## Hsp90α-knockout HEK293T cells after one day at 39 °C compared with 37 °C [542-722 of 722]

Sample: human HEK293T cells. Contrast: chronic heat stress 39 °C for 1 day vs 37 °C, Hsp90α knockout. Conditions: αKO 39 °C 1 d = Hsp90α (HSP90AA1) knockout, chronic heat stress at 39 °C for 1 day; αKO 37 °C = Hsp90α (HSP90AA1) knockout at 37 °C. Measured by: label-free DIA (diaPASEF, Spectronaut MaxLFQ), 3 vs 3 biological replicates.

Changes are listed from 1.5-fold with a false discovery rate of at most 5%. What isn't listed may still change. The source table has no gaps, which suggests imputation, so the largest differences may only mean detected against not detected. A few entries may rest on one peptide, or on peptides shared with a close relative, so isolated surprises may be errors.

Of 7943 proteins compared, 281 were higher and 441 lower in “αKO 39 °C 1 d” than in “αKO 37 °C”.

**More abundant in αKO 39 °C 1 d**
- LGALS1 Galectin-1 [P09382] | 1.5×, 3/3 agree, q=0.009
- LEMD2 LEM domain-containing protein 2 [Q8NC56] | 1.5×, 3/3 agree, q=0.0004
- ZDBF2 DBF4-type zinc finger-containing protein 2 [Q9HCK1] | 1.5×, 3/3 agree, q=0.03
- PLK1 Serine/threonine-protein kinase PLK1 [P53350] | 1.5×, 3/3 agree, q=0.0009
- RSRC1 Serine/Arginine-related protein 53 [Q96IZ7] | 1.5×, 3/3 agree, q=0.02
- NMNAT1 Nicotinamide/nicotinic acid mononucleotide adenylyltransferase 1 [Q9HAN9] | 1.5×, 3/3 agree, q=0.002
- TRPS1 Zinc finger transcription factor Trps1 [Q9UHF7] | 1.5×, 3/3 agree, q=0.02
- DDB2 DNA damage-binding protein 2 [Q92466] | 1.5×, 3/3 agree, q=0.0003
- HEXIM2 Protein HEXIM2 [Q96MH2] | 1.5×, 3/3 agree, q=0.004
- APLP2 Amyloid beta precursor like protein 2 [Q06481] | 1.5×, 3/3 agree, q=0.02
- MAN2A2 Alpha-mannosidase 2x [P49641] | 1.5×, 3/3 agree, q=0.01

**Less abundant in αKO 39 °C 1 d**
- RECQL4 ATP-dependent DNA helicase Q4 [O94761] | 1.7×, 3/3 agree, q=0.002
- ERI1 3'-5' exoribonuclease 1 [Q8IV48] | 1.7×, 3/3 agree, q=0.0003
- KATNB1 Katanin p80 WD40 repeat-containing subunit B1 [Q9BVA0] | 1.7×, 3/3 agree, q=0.0003
- USP13 Ubiquitin carboxyl-terminal hydrolase 13 [Q92995] | 1.7×, 3/3 agree, q=0.001
- ESPL1 Separin [Q14674] | 1.7×, 3/3 agree, q=0.002
- KLC3 Kinesin light chain 3 [Q6P597] | 1.7×, 3/3 agree, q=0.009
- NOP53 Ribosome biogenesis protein NOP53 [Q9NZM5] | 1.7×, 3/3 agree, q=0.0004
- UHRF1 E3 ubiquitin-protein ligase UHRF1 [Q96T88] | 1.7×, 3/3 agree, q=0.0005
- PTP4A1 Protein tyrosine phosphatase type IVA 1 [Q93096] | 1.6×, 3/3 agree, q=0.006
- FREM2 FRAS1-related extracellular matrix protein 2 [Q5SZK8] | 1.6×, 3/3 agree, q=0.01
- SKA2 Spindle and kinetochore-associated protein 2 [Q8WVK7] | 1.6×, 3/3 agree, q=0.01
- SCARF2 Scavenger receptor class F member 2 [Q96GP6] | 1.6×, 3/3 agree, q=0.007
- DMAC1 Distal membrane-arm assembly complex protein 1 [Q96GE9] | 1.6×, 3/3 agree, q=0.004
- FANCI Fanconi anemia group I protein [Q9NVI1] | 1.6×, 3/3 agree, q=0.0004
- SLC22A17 Solute carrier family 22 member 17 [Q8WUG5] | 1.6×, 3/3 agree, q=0.006
- DDX51 ATP-dependent RNA helicase DDX51 [Q8N8A6] | 1.6×, 3/3 agree, q=0.0002
- PROCR Endothelial protein C receptor [Q9UNN8] | 1.6×, 3/3 agree, q=0.0002
- DTX2 Probable E3 ubiquitin-protein ligase DTX2 [Q86UW9] | 1.6×, 3/3 agree, q=0.007
- DNMT3B DNA (cytosine-5)-methyltransferase 3B [Q9UBC3] | 1.6×, 3/3 agree, q=0.002
- GNG4 Guanine nucleotide-binding protein G(I)/G(S)/G(O) subunit gamma-4 [P50150] | 1.6×, 3/3 agree, q=0.04
- NAGPA N-acetylglucosamine-1-phosphodiester alpha-N-acetylglucosaminidase [Q9UK23] | 1.6×, 3/3 agree, q=0.01
- ITGA4 Integrin alpha-4 [P13612] | 1.6×, 3/3 agree, q=0.002
- GHDC GH3 domain-containing protein [Q8N2G8] | 1.6×, 3/3 agree, q=0.0005
- UBXN6 UBX domain-containing protein 6 [Q9BZV1] | 1.6×, 3/3 agree, q=0.0005
- PRMT9 Protein arginine N-methyltransferase 9 [Q6P2P2] | 1.6×, 3/3 agree, q=0.0005
- FBXO44 F-box only protein 44 [B7Z1P2] | 1.6×, 3/3 agree, q=0.004
- TMEM161B Transmembrane protein 161B [Q8NDZ6] | 1.6×, 3/3 agree, q=0.03
- COA5 Cytochrome c oxidase assembly factor 5 [Q86WW8] | 1.6×, 3/3 agree, q=0.02
- LAMA1 Laminin subunit alpha-1 [P25391] | 1.6×, 3/3 agree, q=0.008
- TANGO6 Transport and Golgi organization protein 6 homolog [Q9C0B7] | 1.6×, 3/3 agree, q=0.0008
- POLA2 DNA polymerase alpha subunit B [Q14181] | 1.6×, 3/3 agree, q=0.0001
- RNF14 E3 ubiquitin-protein ligase RNF14 [Q9UBS8] | 1.6×, 3/3 agree, q=0.003
- ATG2A Autophagy-related protein 2 homolog A [Q2TAZ0] | 1.6×, 3/3 agree, q=0.009
- DUSP11 RNA/RNP complex-1-interacting phosphatase [O75319] | 1.6×, 3/3 agree, q=0.005
- DYNC2I1 Cytoplasmic dynein 2 intermediate chain 1 [Q8WVS4] | 1.6×, 3/3 agree, q=0.001
- RTN4IP1 NAD(P)H oxidoreductase RTN4IP1, mitochondrial [Q8WWV3] | 1.6×, 3/3 agree, q=0.0004
- TEDC1 Tubulin epsilon and delta complex protein 1 [Q86SX3] | 1.6×, 3/3 agree, q=0.0008
- FASTKD5 FAST kinase domain-containing protein 5, mitochondrial [Q7L8L6] | 1.6×, 3/3 agree, q=0.0004
- TRIM26 Tripartite motif-containing protein 26 [Q12899] | 1.6×, 3/3 agree, q=0.001
- MSH6 DNA mismatch repair protein Msh6 [P52701] | 1.6×, 3/3 agree, q=0.0003
- GPC1 Glypican-1 [P35052] | 1.6×, 3/3 agree, q=0.001
- NSUN5 28S rRNA (cytosine-C(5))-methyltransferase [Q96P11] | 1.6×, 3/3 agree, q=0.0001
- ACSL4 Long-chain-fatty-acid--CoA ligase 4 [O60488] | 1.6×, 3/3 agree, q=0.002
- B4GALT3 Beta-1,4-galactosyltransferase 3 [O60512] | 1.6×, 3/3 agree, q=0.03
- SLC27A4 Long-chain fatty acid transport protein 4 [Q6P1M0] | 1.6×, 3/3 agree, q=0.0008
- PALB2 Partner and localizer of BRCA2 [Q86YC2] | 1.6×, 3/3 agree, q=0.03
- RCOR2 REST corepressor 2 [Q8IZ40] | 1.6×, 3/3 agree, q=0.007
- SPC25 Kinetochore protein Spc25 [Q9HBM1] | 1.6×, 3/3 agree, q=0.0002
- TDG G/T mismatch-specific thymine DNA glycosylase [Q13569] | 1.6×, 3/3 agree, q=0.006
- MRPL41 Large ribosomal subunit protein mL41 [Q8IXM3] | 1.6×, 3/3 agree, q=0.0001
- DYNC2H1 Cytoplasmic dynein 2 heavy chain 1 [Q8NCM8] | 1.6×, 3/3 agree, q=0.0004
- DDX11 ATP-dependent DNA helicase DDX11 [Q96FC9] | 1.6×, 3/3 agree, q=0.007
- CDC25C M-phase inducer phosphatase 3 [P30307] | 1.6×, 3/3 agree, q=0.002
- MTR Methionine synthase [Q99707] | 1.6×, 3/3 agree, q=0.0007
- LTV1 Protein LTV1 homolog [Q96GA3] | 1.6×, 3/3 agree, q=0.003
- PRMT3 Protein arginine N-methyltransferase 3 [O60678] | 1.6×, 3/3 agree, q=0.0005
- GRSF1 G-rich sequence factor 1 [Q12849] | 1.6×, 3/3 agree, q=0.0003
- NBEAL2 Neurobeachin-like protein 2 [Q6ZNJ1] | 1.6×, 3/3 agree, q=0.008
- Mgu Uroporphyrinogen-III synthase [P10746] | 1.6×, 3/3 agree, q=0.008
- PMM1 Phosphomannomutase 1 [Q92871] | 1.6×, 3/3 agree, q=0.0005
- AS3MT Arsenite methyltransferase [Q9HBK9] | 1.6×, 3/3 agree, q=0.002
- MRPL24 Large ribosomal subunit protein uL24m [Q96A35] | 1.6×, 3/3 agree, q=0.0004
- ESRRA Steroid hormone receptor ERR1 [P11474] | 1.6×, 3/3 agree, q=0.02
- DPH2 2-(3-amino-3-carboxypropyl)histidine synthase subunit 2 [Q9BQC3] | 1.6×, 3/3 agree, q=0.002
- LIG1 DNA ligase 1 [P18858] | 1.6×, 3/3 agree, q=0.0004
- CNOT6 CCR4-NOT transcription complex subunit 6 [Q9ULM6] | 1.6×, 3/3 agree, q=0.002
- AMDHD2 N-acetylglucosamine-6-phosphate deacetylase [Q9Y303] | 1.6×, 3/3 agree, q=0.0009
- ARHGEF39 Rho guanine nucleotide exchange factor 39 [Q8N4T4] | 1.6×, 3/3 agree, q=0.004
- MOCOS Molybdenum cofactor sulfurase [Q96EN8] | 1.6×, 3/3 agree, q=0.002
- KCTD3 BTB/POZ domain-containing protein KCTD3 [Q9Y597] | 1.6×, 3/3 agree, q=0.03
- E4F1 Transcription factor E4F1 [Q66K89] | 1.6×, 3/3 agree, q=0.04
- IRS4 Insulin receptor substrate 4 [O14654] | 1.6×, 3/3 agree, q=0.0004
- TOR3A Torsin-3A [Q9H497] | 1.6×, 3/3 agree, q=0.001
- PDE3B cGMP-inhibited 3',5'-cyclic phosphodiesterase 3B [Q13370] | 1.6×, 3/3 agree, q=0.01
- YTHDC2 3'-5' RNA helicase YTHDC2 [Q9H6S0] | 1.6×, 3/3 agree, q=0.0002
- UAP1L1 UDP-N-acetylhexosamine pyrophosphorylase-like protein 1 [Q3KQV9] | 1.6×, 3/3 agree, q=0.0007
- TELO2 Telomere length regulation protein TEL2 homolog [Q9Y4R8] | 1.6×, 3/3 agree, q=0.0005
- THADA tRNA (32-2'-O)-methyltransferase regulator THADA [Q6YHU6] | 1.6×, 3/3 agree, q=0.0008
- AP5S1 AP-5 complex subunit sigma-1 [Q9NUS5] | 1.6×, 3/3 agree, q=0.004
- PACC1 Proton-activated chloride channel [Q9H813] | 1.6×, 3/3 agree, q=0.001
- ATR Serine/threonine-protein kinase ATR [Q13535] | 1.6×, 3/3 agree, q=0.004
- RNF10 E3 ubiquitin-protein ligase RNF10 [Q8N5U6] | 1.6×, 3/3 agree, q=0.01
- NRP2 Neuropilin-2 [O60462] | 1.6×, 3/3 agree, q=0.02
- TTC39C Tetratricopeptide repeat protein 39C [Q8N584] | 1.6×, 3/3 agree, q=0.002
- MRPS7 Small ribosomal subunit protein uS7m [Q9Y2R9] | 1.6×, 3/3 agree, q=0.0002
- MALSU1 Mitochondrial assembly of ribosomal large subunit protein 1 [Q96EH3] | 1.6×, 3/3 agree, q=0.0004
- ASB6 Ankyrin repeat and SOCS box protein 6 [Q9NWX5] | 1.6×, 3/3 agree, q=0.04
- SLC2A4 Solute carrier family 2, facilitated glucose transporter member 4 [P14672] | 1.6×, 3/3 agree, q=0.009
- FEZ2 Fasciculation and elongation protein zeta-2 [Q9UHY8] | 1.6×, 3/3 agree, q=0.006
- RABL2A/RABL2B Rab-like protein 2A [Q9UBK7] | 1.6×, 3/3 agree, q=0.0006
- CORO2A Coronin-2A [Q92828] | 1.6×, 3/3 agree, q=0.002
- POLG DNA polymerase subunit gamma-1 [P54098] | 1.6×, 3/3 agree, q=0.0008
- MKNK1 MAP kinase-interacting serine/threonine-protein kinase 1 [Q9BUB5] | 1.6×, 3/3 agree, q=0.004
- AP5Z1 AP-5 complex subunit zeta-1 [O43299] | 1.6×, 3/3 agree, q=0.009
- DOHH Deoxyhypusine hydroxylase [Q9BU89] | 1.6×, 3/3 agree, q=0.0009
- SKA3 Spindle and kinetochore-associated protein 3 [Q8IX90] | 1.6×, 3/3 agree, q=0.03
- KIF15 Kinesin-like protein KIF15 [Q9NS87] | 1.6×, 3/3 agree, q=0.002
- UNG Uracil-DNA glycosylase [P13051] | 1.6×, 3/3 agree, q=0.0005
- PLEKHM2 Pleckstrin homology domain-containing family M member 2 [Q8IWE5] | 1.6×, 3/3 agree, q=0.04
- PRIM1 DNA primase small subunit [P49642] | 1.6×, 3/3 agree, q=0.0001
- FOXRED1 FAD-dependent oxidoreductase domain-containing protein 1 [Q96CU9] | 1.6×, 3/3 agree, q=0.0002
- TARBP1 tRNA (guanosine(18)-2'-O)-methyltransferase TARBP1 [Q13395] | 1.6×, 3/3 agree, q=0.008
- TFAP4 Transcription factor AP-4 [Q01664] | 1.6×, 3/3 agree, q=0.007
- CDKN2AIPNL CDKN2AIP N-terminal-like protein [Q96HQ2] | 1.6×, 3/3 agree, q=0.0007
- ALPL Alkaline phosphatase, tissue-nonspecific isozyme [P05186] | 1.6×, 3/3 agree, q=0.01
- PCDH9 Protocadherin-9 [Q9HC56] | 1.6×, 3/3 agree, q=0.02
- HERC5 E3 ISG15--protein ligase HERC5 [Q9UII4] | 1.6×, 3/3 agree, q=0.001
- GFM1 Elongation factor G, mitochondrial [Q96RP9] | 1.6×, 3/3 agree, q=0.0003
- RNF181 E3 ubiquitin-protein ligase RNF181 [Q9P0P0] | 1.6×, 3/3 agree, q=0.001
- E2F7 Transcription factor E2F7 [Q96AV8] | 1.6×, 3/3 agree, q=0.03
- TESC Calcineurin B homologous protein 3 [Q96BS2] | 1.6×, 3/3 agree, q=0.02
- NT5C 5'(3')-deoxyribonucleotidase, cytosolic type [Q8TCD5] | 1.5×, 3/3 agree, q=0.001
- SACS Sacsin [Q9NZJ4] | 1.5×, 3/3 agree, q=0.004
- FHL2 Four and a half LIM domains protein 2 [Q14192] | 1.5×, 3/3 agree, q=0.0009
- HEXD Hexosaminidase D [Q8WVB3] | 1.5×, 3/3 agree, q=0.03
- BAZ1A Bromodomain adjacent to zinc finger domain protein 1A [Q9NRL2] | 1.5×, 3/3 agree, q=0.0009
- ANGEL2 Protein angel homolog 2 [Q5VTE6] | 1.5×, 3/3 agree, q=0.007
- ANGEL1 Protein angel homolog 1 [Q9UNK9] | 1.5×, 3/3 agree, q=0.03
- IFI30 Gamma-interferon-inducible lysosomal thiol reductase [P13284] | 1.5×, 3/3 agree, q=0.006
- B4GALNT1 Beta-1,4 N-acetylgalactosaminyltransferase 1 [Q00973] | 1.5×, 3/3 agree, q=0.04
- SEC11C Signal peptidase complex catalytic subunit SEC11C [Q9BY50] | 1.5×, 3/3 agree, q=0.0003
- EML3 Echinoderm microtubule-associated protein-like 3 [Q32P44] | 1.5×, 3/3 agree, q=0.002
- KEAP1 Kelch-like ECH-associated protein 1 [Q14145] | 1.5×, 3/3 agree, q=0.002
- MTHFD2 Bifunctional methylenetetrahydrofolate dehydrogenase/cyclohydrolase, mitochondrial [P13995] | 1.5×, 3/3 agree, q=0.0004
- FBLIM1 Filamin-binding LIM protein 1 [Q8WUP2] | 1.5×, 3/3 agree, q=0.04
- TAF1C TATA box-binding protein-associated factor RNA polymerase I subunit C [Q15572] | 1.5×, 3/3 agree, q=0.009
- CSDE1 Cold shock domain-containing protein E1 [O75534] | 1.5×, 3/3 agree, q=0.0003
- URB2 Unhealthy ribosome biogenesis protein 2 homolog [Q14146] | 1.5×, 3/3 agree, q=0.0005
- PODXL2 Podocalyxin-like protein 2 [Q9NZ53] | 1.5×, 3/3 agree, q=0.02
- C3orf33 Protein C3orf33 [Q6P1S2] | 1.5×, 3/3 agree, q=0.05
- SDHAF2 Succinate dehydrogenase assembly factor 2, mitochondrial [Q9NX18] | 1.5×, 3/3 agree, q=0.03
- CASP2 Caspase-2 [P42575] | 1.5×, 3/3 agree, q=0.001
- DAP3 Small ribosomal subunit protein mS29 [P51398] | 1.5×, 3/3 agree, q=0.0004
- PWWP3A PWWP domain-containing DNA repair factor 3A [Q2TAK8] | 1.5×, 3/3 agree, q=0.009
- ATAD5 ATPase family AAA domain-containing protein 5 [Q96QE3] | 1.5×, 3/3 agree, q=0.009
- ESPNL Espin-like protein [Q6ZVH7] | 1.5×, 3/3 agree, q=0.005
- SIPA1 Signal-induced proliferation-associated protein 1 [Q96FS4] | 1.5×, 3/3 agree, q=0.003
- ZFYVE26 Zinc finger FYVE domain-containing protein 26 [Q68DK2] | 1.5×, 3/3 agree, q=0.001
- KNTC1 Kinetochore-associated protein 1 [P50748] | 1.5×, 3/3 agree, q=0.0008
- GGA2 ADP-ribosylation factor-binding protein GGA2 [Q9UJY4] | 1.5×, 3/3 agree, q=0.001
- HOMER3 Homer protein homolog 3 [Q9NSC5] | 1.5×, 3/3 agree, q=0.001
- SLC7A5 Large neutral amino acids transporter small subunit 1 [Q01650] | 1.5×, 3/3 agree, q=0.005
- PFDN5 Prefoldin subunit 5 [Q99471] | 1.5×, 3/3 agree, q=0.0005
- FTSJ1 tRNA (cytidine(32)/guanosine(34)-2'-O)-methyltransferase [Q9UET6] | 1.5×, 3/3 agree, q=0.005
- RSAD1 Radical S-adenosyl methionine domain-containing protein 1, mitochondrial [Q9HA92] | 1.5×, 3/3 agree, q=0.001
- FANCD2 Fanconi anemia group D2 protein [Q9BXW9] | 1.5×, 3/3 agree, q=0.0005
- PIGQ Phosphatidylinositol N-acetylglucosaminyltransferase subunit Q [Q9BRB3] | 1.5×, 3/3 agree, q=0.04
- USP1 Ubiquitin carboxyl-terminal hydrolase 1 [O94782] | 1.5×, 3/3 agree, q=0.03
- WDR6 tRNA (34-2'-O)-methyltransferase regulator WDR6 [Q9NNW5] | 1.5×, 3/3 agree, q=0.001
- CDCA7L Cell division cycle-associated 7-like protein [Q96GN5] | 1.5×, 3/3 agree, q=0.001
- NCDN Neurochondrin [Q9UBB6] | 1.5×, 3/3 agree, q=0.0002
- JMJD4 2-oxoglutarate and iron-dependent oxygenase JMJD4 [Q9H9V9] | 1.5×, 3/3 agree, q=0.02
- MRPL3 Large ribosomal subunit protein uL3m [P09001] | 1.5×, 3/3 agree, q=0.002
- SKIC2 Superkiller complex protein 2 [Q15477] | 1.5×, 3/3 agree, q=0.0003
- NHSL1 NHS-like protein 1 [Q5SYE7] | 1.5×, 3/3 agree, q=0.02
- PI4K2B Phosphatidylinositol 4-kinase type 2-beta [Q8TCG2] | 1.5×, 3/3 agree, q=0.006
- SHPRH E3 ubiquitin-protein ligase SHPRH [Q149N8] | 1.5×, 3/3 agree, q=0.003
- MRPL11 Large ribosomal subunit protein uL11m [Q9Y3B7] | 1.5×, 3/3 agree, q=0.0003
- MLX Max-like protein X [Q9UH92] | 1.5×, 3/3 agree, q=0.005
- CTSH Pro-cathepsin H [P09668] | 1.5×, 3/3 agree, q=0.002
- CDC42EP1 Cdc42 effector protein 1 [Q00587] | 1.5×, 3/3 agree, q=0.0003
- TRUB2 Pseudouridylate synthase TRUB2, mitochondrial [O95900] | 1.5×, 3/3 agree, q=0.01
- CDK5RAP1 Mitochondrial tRNA methylthiotransferase CDK5RAP1 [Q96SZ6] | 1.5×, 3/3 agree, q=0.0007
- DHX37 Probable ATP-dependent RNA helicase DHX37 [Q8IY37] | 1.5×, 3/3 agree, q=0.0009
- USP3 Ubiquitin carboxyl-terminal hydrolase 3 [Q9Y6I4] | 1.5×, 3/3 agree, q=0.007
- ASF1B Histone chaperone ASF1B [Q9NVP2] | 1.5×, 3/3 agree, q=0.007
- UBALD1 UBA-like domain-containing protein 1 [Q8TB05] | 1.5×, 3/3 agree, q=0.002
- SLC25A29 Mitochondrial basic amino acids transporter [Q8N8R3] | 1.5×, 3/3 agree, q=0.04
- NUDT6 Nucleoside diphosphate-linked moiety X motif 6 [P53370] | 1.5×, 3/3 agree, q=0.004
- MRPL23 Large ribosomal subunit protein uL23m [Q16540] | 1.5×, 3/3 agree, q=0.0005